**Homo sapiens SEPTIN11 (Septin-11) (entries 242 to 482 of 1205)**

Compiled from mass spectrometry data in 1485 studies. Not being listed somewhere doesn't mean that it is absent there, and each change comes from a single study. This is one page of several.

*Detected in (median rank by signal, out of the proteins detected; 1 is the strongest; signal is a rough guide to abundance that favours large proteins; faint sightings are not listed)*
- cortical neurons  rank 420 of 2200 (1 study)
- iPSC-derived cardiomyocytes  rank 610 of 4600 (8 studies, middle half 570 to 760)
- iPSC-derived midbrain dopaminergic neurons  rank 740 of 6800 (2 studies, 460 to 1000)
- SU-DIPGXIII cells  rank 460 of 2600 (1 study)
- HPB-ALL cells  rank 510 of 3200 (1 study)
- trophoblast stem cells  rank 650 of 5200 (2 studies, 360 to 940)
- ABC-1 cells  rank 520 of 3300 (1 study)
- Merkel cell carcinoma xenograft tumor (Homo sapiens with Mus musculus)  rank 950 of 11000 (1 study)
- A-498 cells  rank 670 of 5300 (2 studies, 630 to 710)
- NCI-H1568 cells  rank 780 of 7200 (1 study)
- tumor  rank 720 of 6200 (1 study)
- HPAC cells  rank 600 of 4300 (2 studies, 410 to 790)
- iPSC-derived retinal pigment epithelium  rank 800 of 7600 (1 study)
- 451Lu cells  rank 580 of 4000 (1 study)
- lung  rank 520 of 3100 (11 studies, middle half 390 to 630)
- NCI-H292 cells  rank 720 of 6000 (1 study)
- SK-N-BE(2) cells  rank 760 of 6600 (2 studies, 660 to 850)
- HT-29 cells  rank 790 of 7100 (6 studies, 370 to 2000)
- adrenal gland  rank 750 of 6300 (3 studies, 500 to 1500)
- cortex-derived Silk-Ovarioids  rank 230 of 580 (1 study)
- COR-L24 cells  rank 870 of 8500 (1 study)
- right atrium  rank 690 of 5200 (2 studies, 580 to 800)
- temporal artery  rank 620 of 4200 (1 study)
- dental pulp  rank 280 of 870 (1 study)
- medulloblastoma tumor  rank 870 of 8300 (1 study)
- cholangiocytes  rank 830 of 7500 (1 study)
- U2OS cells  rank 670 of 4800 (20 studies, middle half 480 to 780)
- SK-N-BE(2) cells (Homo sapiens with Human alphaherpesvirus 3)  rank 720 of 5600 (1 study)
- colon mucosa  rank 590 of 3700 (4 studies, 480 to 640)
- endothelial cells  rank 500 of 2700 (2 studies, 320 to 680)
- subcutaneous adipose tissue  rank 540 of 3100 (4 studies, 290 to 770)
- RH36 cells  rank 630 of 4300 (1 study)
- HFFF-TERT fibroblasts (Homo sapiens with Human betaherpesvirus 5)  rank 810 of 7000 (2 studies, 610 to 1000)
- RKO cells  rank 700 of 5200 (9 studies, middle half 670 to 880)
- H9 embryonic stem cells  rank 660 of 4600 (1 study)
- H4 cells  rank 700 of 5100 (1 study)
- pancreatic stroma  rank 440 of 2000 (1 study)
- placenta barrier model  rank 820 of 7000 (1 study)
- BLM cells  rank 860 of 7700 (1 study)
- AGS cells  rank 710 of 5300 (3 studies, 700 to 1500)
- U251 cells  rank 720 of 5400 (3 studies, 610 to 2400)
- left atrium  rank 720 of 5300 (1 study)
- lung tumor  rank 680 of 4700 (5 studies, 540 to 750)
- skeletal muscle organoids  rank 300 of 920 (1 study)
- Capan-2 cells  rank 600 of 3700 (2 studies, 580 to 620)
- occipital artery  rank 640 of 4200 (1 study)
- ascending colon  rank 470 of 2300 (1 study)
- HEL cells  rank 730 of 5500 (1 study)
- WM239A cells  rank 840 of 7200 (1 study)
- bone marrow mesenchymal stem cells  rank 530 of 2900 (2 studies, 530 to 540)
- dentate gyrus  rank 690 of 4900 (1 study)
- anus  rank 500 of 2600 (1 study)
- HFE cells  rank 410 of 1700 (1 study)
- thyroid gland  rank 630 of 4000 (3 studies, 450 to 830)
- 22Rv1 cells  rank 710 of 5100 (9 studies, middle half 580 to 960)
- cancer-associated fibroblasts  rank 820 of 6700 (2 studies, 720 to 930)
- colon  rank 660 of 4300 (8 studies, middle half 540 to 980)
- C-28/I2 cells  rank 620 of 3800 (1 study)
- LPS141 cells  rank 920 of 8200 (1 study)
- LNCaP cells  rank 710 of 5000 (8 studies, middle half 480 to 1100)
- MDA-MB-231 cells  rank 650 of 4200 (39 studies, middle half 560 to 860)
- fibroblasts (Homo sapiens with human cytomegalovirus)  rank 820 of 6600 (1 study)
- CA1 region of hippocampus  rank 740 of 5300 (1 study)
- liver spheroids  rank 780 of 5900 (1 study)
- iPSC-derived podocytes  rank 590 of 3400 (1 study)
- lung microvascular endothelial cells  rank 690 of 4600 (1 study)
- seminal vesicle  rank 440 of 1800 (1 study)
- HEK293 Flp-In cells  rank 940 of 8400 (1 study)
- HBEC3-KT cells  rank 700 of 4600 (1 study)
- prostate  rank 520 of 2500 (3 studies, 410 to 1500)
- AsPC-1 cells  rank 650 of 4000 (3 studies, 620 to 1100)
- adipose-derived stem cells  rank 570 of 3100 (1 study)
- SKOV3-IP1 cells  rank 820 of 6300 (1 study)
- H292 cells  rank 420 of 1700 (1 study)
- paraganglioma  rank 610 of 3500 (1 study)
- HCT-15 cells  rank 800 of 5900 (2 studies, 480 to 1100)
- uterosacral ligament  rank 310 of 870 (1 study)
- HK-2 cells  rank 710 of 4600 (2 studies, 240 to 1200)
- SU.86.86 cells  rank 940 of 7900 (1 study)
- LUHMES cells  rank 720 of 4700 (2 studies, 550 to 900)
- blood platelets  rank 540 of 2600 (4 studies, 180 to 2500)
- SUIT-2 cells  rank 530 of 2500 (1 study)
- tumor pericytes  rank 800 of 5600 (1 study)
- left atrial appendage  rank 500 of 2200 (1 study)
- N/TERT keratinocytes  rank 730 of 4700 (1 study)
- breast  rank 700 of 4200 (4 studies, 440 to 840)
- bone marrow stromal cells  rank 570 of 2800 (2 studies, 120 to 1000)
- pancreatic duct-like organoids  rank 770 of 5200 (2 studies, 650 to 890)
- HSB-2 cells  rank 620 of 3300 (1 study)
- umbilical vein endothelial cells  rank 690 of 4100 (6 studies, 360 to 1100)
- PC-3 cells  rank 780 of 5200 (9 studies, middle half 630 to 970)
- MV4-11 cells  rank 860 of 6300 (6 studies, 640 to 1500)
- SUM159PT cells  rank 810 of 5600 (5 studies, 730 to 2800)
- Huh-7 Lunet cells  rank 570 of 2700 (1 study)
- HAP1 cells  rank 910 of 7000 (10 studies, middle half 770 to 1700)
- T24 cells  rank 830 of 5700 (3 studies, 410 to 1700)
- AC16 cells  rank 880 of 6500 (2 studies, 620 to 1100)
- naive pluripotent stem cells  rank 720 of 4300 (1 study)
- prostate cancer cells  rank 1000 of 8400 (2 studies, 570 to 1400)
- ECRF24 cells  rank 640 of 3300 (1 study)
- LS1034 cells  rank 980 of 7900 (1 study)
- hematopoietic stem cells  rank 650 of 3500 (1 study)
- VCaP cells  rank 880 of 6300 (2 studies, 820 to 930)
- HaCaT cells  rank 770 of 4900 (6 studies, 630 to 1500)
- HEK293T cells (Homo sapiens with Human immunodeficiency virus 2)  rank 320 of 820 (1 study)
- enteroids  rank 880 of 6300 (1 study)
- SW480 cells  rank 900 of 6500 (9 studies, middle half 710 to 1000)
- myospheres  rank 550 of 2500 (1 study)
- epiretinal membrane  rank 380 of 1200 (1 study)
- embryonic stem cells  rank 950 of 7200 (5 studies, 770 to 1400)
- kidney tubulointerstitium  rank 930 of 6800 (1 study)
- SCaBER cells  rank 830 of 5400 (1 study)
- induced pluripotent stem cells  rank 940 of 7000 (20 studies, middle half 800 to 1300)
- CD34+ bone marrow cells  rank 720 of 4100 (1 study)
- OECM-1 cells  rank 930 of 6700 (1 study)
- microglia  rank 970 of 7200 (1 study)
- EBC-1 cells  rank 800 of 5000 (2 studies, 640 to 970)
- 92-1 cells  rank 620 of 2900 (1 study)
- WPMY-1 cells  rank 630 of 3100 (1 study)
- WM989-A6-G3 cells  rank 190 of 280 (1 study)
- epithelium overlying fibroblastic foci  rank 570 of 2500 (1 study)
- skin  rank 690 of 3600 (8 studies, middle half 540 to 870)
- prostate cancer organoids  rank 970 of 7100 (1 study)
- MKN cells  rank 540 of 2200 (1 study)
- A375 cells  rank 860 of 5600 (16 studies, middle half 690 to 1100)
- pericytes  rank 930 of 6500 (1 study)
- dermal microvascular endothelial cells  rank 940 of 6700 (2 studies, 810 to 1100)
- olfactory neuroepithelial cells  rank 630 of 2900 (1 study)
- HPAF-II cells  rank 720 of 3800 (2 studies, 690 to 750)
- Ewing sarcoma xenograft tumors (Homo sapiens with Mus musculus)  rank 870 of 5600 (1 study)
- patient-derived tumoroids  rank 950 of 6600 (1 study)
- Flp-In T-REx 293 cells  rank 1100 of 8300 (1 study)
- dermal interstitial fluid  rank 420 of 1300 (1 study)
- DLD-1 cells  rank 720 of 3800 (9 studies, middle half 620 to 770)
- NB1 cells  rank 1100 of 8300 (2 studies, 490 to 1700)
- keratinocytes  rank 750 of 4100 (6 studies, 340 to 1100)
- bladder cancer cell lines  rank 820 of 4900 (1 study)
- imBMEP-A cells  rank 710 of 3500 (1 study)
- PC-3 and PC-3M cells  rank 610 of 2600 (1 study)
- mammary epithelial and breast cancer cell lines  rank 780 of 4300 (1 study)
- chorionic villi  rank 410 of 1100 (2 studies, 300 to 510)
- glioblastoma  rank 690 of 3200 (7 studies, 180 to 2400)
- gingival epithelial cells  rank 410 of 1100 (1 study)
- HSMM-C3 cells  rank 780 of 4100 (1 study)
- neuroblastoma cells  rank 480 of 1600 (3 studies, 170 to 500)
- alveoli  rank 450 of 1400 (1 study)
- SK-HEP-1 cells  rank 730 of 3600 (1 study)
- OE33 cells  rank 900 of 5500 (1 study)
- LS180 cells  rank 1300 of 11000 (1 study)
- A431 cells  rank 960 of 6200 (4 studies, 660 to 1500)
- muscle-tendon tissue  rank 670 of 3000 (1 study)
- T47D cells  rank 750 of 3800 (7 studies, 520 to 1400)
- craniopharyngioma  rank 740 of 3600 (1 study)
- blood serum  rank 450 of 1300 (1 study)
- intestinal epithelial cell monolayers  rank 910 of 5500 (1 study)
- OMM2.3 cells  rank 710 of 3300 (1 study)
- Huh7 cells  rank 1000 of 7000 (12 studies, middle half 740 to 1400)
- brain microvascular endothelial cells  rank 900 of 5300 (3 studies, 750 to 1300)
- head and neck squamous cell carcinoma tumor  rank 1200 of 9200 (1 study)
- MCF10A cells  rank 720 of 3400 (11 studies, middle half 550 to 1100)
- Flp-In 293 cells  rank 1100 of 7700 (1 study)
- breast lobules  rank 370 of 900 (1 study)
- colon goblet cells  rank 1000 of 6800 (1 study)
- HPDE cells  rank 630 of 2500 (1 study)
- motor cortex  rank 690 of 3000 (1 study)
- BT-549 cells  rank 960 of 5900 (4 studies, 260 to 1200)
- HCT116 cells  rank 910 of 5300 (31 studies, middle half 690 to 1400)
- blood neutrophils  rank 820 of 4300 (4 studies, 700 to 1100)
- iPSC-derived macrophages  rank 850 of 4500 (4 studies, 580 to 910)
- pancreas  rank 750 of 3600 (6 studies, 520 to 1400)
- KM12SM cells  rank 1000 of 6700 (1 study)
- stem cell-derived cardiomyocyte aggregates  rank 800 of 4000 (1 study)
- HEK293 cells  rank 910 of 5100 (48 studies, middle half 710 to 1300)
- amnion  rank 590 of 2100 (1 study)
- OMM2.5 cells  rank 740 of 3400 (1 study)
- telencephalic organoids  rank 980 of 5900 (1 study)
- K562 cells  rank 980 of 5800 (21 studies, middle half 730 to 1500)
- PEO1 cells  rank 1000 of 6300 (1 study)
- OVCAR-3 cells  rank 1100 of 7300 (3 studies, 770 to 1600)
- appendix  rank 580 of 2000 (1 study)
- OVCAR-8 cells  rank 1000 of 6000 (3 studies, 470 to 1400)
- Caki-1 cells  rank 600 of 2200 (3 studies, 540 to 1500)
- LNCaP AI cells  rank 1100 of 6700 (1 study)
- coronary artery endothelial cells  rank 810 of 3900 (4 studies, 490 to 1400)
- SW480 and SW620 cells  rank 790 of 3700 (1 study)
- GAMG cells  rank 1100 of 7000 (2 studies, 770 to 1400)
- MEG-01 cells  rank 1100 of 7300 (2 studies, 570 to 1700)
- AMO-1 cells  rank 940 of 5300 (1 study)
- articular chondrocytes  rank 830 of 4000 (2 studies, 420 to 1200)
- monocyte-derived dendritic cells  rank 600 of 2100 (1 study)
- retinal pigment epithelium  rank 1100 of 7100 (1 study)
- SUIT-2.028 cells  rank 550 of 1700 (1 study)
- KM12C cells  rank 1100 of 6800 (1 study)
- EGI-1 cells  rank 1000 of 5800 (1 study)
- HEK293T cells  rank 960 of 5200 (47 studies, middle half 720 to 1400)
- honeycomb cyst airway  rank 790 of 3500 (1 study)
- peripheral blood leukocytes  rank 840 of 4100 (1 study)
- RPE1 cells  rank 730 of 3000 (5 studies, 390 to 900)
- leukemic stem/progenitor cells  rank 1200 of 7800 (1 study)
- monocyte-derived macrophages  rank 870 of 4300 (9 studies, middle half 700 to 1300)
- hCMEC/D3 cells  rank 990 of 5500 (2 studies, 840 to 1100)
- kidney  rank 740 of 3100 (8 studies, middle half 690 to 1000)
- sonicate fluid  rank 580 of 1900 (2 studies, 480 to 680)
- T-REx-293 cells  rank 1100 of 7100 (2 studies, 840 to 1400)
- iPS cells  rank 780 of 3400 (5 studies, 600 to 990)
- aortic endothelial cells  rank 1100 of 6100 (2 studies, 680 to 1400)
- JHOC-5 cells  rank 1100 of 6900 (2 studies, 310 to 1900)
- pluripotent stem cells  rank 1000 of 5600 (1 study)
- HEK293T cells (Homo sapiens with Human immunodeficiency virus 1)  rank 380 of 800 (1 study)
- trophectoderm-like cells  rank 1300 of 8600 (1 study)
- MIA PaCa-2 cells  rank 980 of 5200 (12 studies, middle half 870 to 1400)
- CFPAC-1 cells  rank 650 of 2300 (1 study)
- THP-1 macrophages  rank 950 of 4800 (10 studies, middle half 690 to 1200)
- H441 cells  rank 1200 of 7600 (3 studies, 1100 to 2100)
- anterior lens capsule  rank 1000 of 5500 (1 study)
- cardiac endothelial cells  rank 1300 of 8400 (1 study)
- LNCaP-abl cells  rank 600 of 1900 (1 study)
- HD-MB03 cells  rank 920 of 4300 (2 studies, 830 to 1000)
- NCI-H2030 cells  rank 1100 of 6500 (2 studies, 680 to 1600)
- A549 cells  rank 1100 of 6200 (30 studies, middle half 770 to 1400)
- testis  rank 870 of 3900 (2 studies, 400 to 1300)
- colorectal tumor  rank 890 of 4000 (5 studies, 610 to 1700)
- SW48 cells  rank 810 of 3400 (1 study)
- QBI-293 cells  rank 1200 of 7000 (1 study)
- A549 cells (Homo sapiens with Influenza B virus)  rank 1000 of 5300 (1 study)
- SK-OV-3 cells  rank 930 of 4400 (4 studies, 680 to 2400)
- NCI-H1975 cells  rank 1000 of 5500 (2 studies, 750 to 1300)
- EA.hy926 cells  rank 1200 of 7900 (2 studies, 1200 to 1300)
- Ishikawa cells  rank 1000 of 5400 (2 studies, 910 to 1200)
- Huh1 cells  rank 1100 of 5900 (2 studies, 1000 to 1200)
- gastric cancer cell lines  rank 1200 of 7500 (1 study)
- 1411H cells  rank 650 of 2100 (1 study)
- MFM223 and MDA-MB-231 cells  rank 1200 of 6900 (1 study)
- colon cancer cells  rank 1100 of 6100 (1 study)
- transplanted colon organoids  rank 970 of 4700 (1 study)
- aortic valve  rank 880 of 3800 (1 study)
- olfactory mucosa  rank 830 of 3300 (1 study)
- THP-1 cells (Homo sapiens with Semliki Forest virus)  rank 1000 of 4900 (1 study)
- Caco-2 cells (Homo sapiens with Severe acute respiratory syndrome coronavirus 2)  rank 1000 of 5100 (4 studies, 630 to 2100)
- NUGC cells  rank 680 of 2200 (1 study)
- meningioma  rank 580 of 1600 (2 studies, 470 to 690)